# [histone H3]-trimethyl-L-lysine(27) demethylase (Kdm6a), Rattus norvegicus [A0A0G2K6D0]

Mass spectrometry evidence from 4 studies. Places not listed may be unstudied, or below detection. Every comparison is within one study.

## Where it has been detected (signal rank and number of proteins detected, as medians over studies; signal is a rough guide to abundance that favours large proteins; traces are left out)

- INS-1 cells [no. 2500 of 5000 (1 study)]
- heart primordium [no. 4400 of 7200 (1 study)]
- INS-1E cells [no. 5500 of 10000 (1 study)]

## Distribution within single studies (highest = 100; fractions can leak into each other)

- fractions of INS-1E cells: membranes 100, whole 41, nucleus 33, cytoplasm 10

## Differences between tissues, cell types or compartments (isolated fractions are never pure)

- Rattus norvegicus INS-1E cells; cytoplasm vs total lysate: 4.9-fold lower (n=3)
- Rattus norvegicus INS-1E cells; membrane fraction vs total lysate: 2-fold higher (n=3)

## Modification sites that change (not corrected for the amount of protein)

- S794 phosphorylation (A0A0G2K6D0): differentiated rat L6 myotubes; hyperosmotic stress vs untreated: 1.7-fold higher (n=3)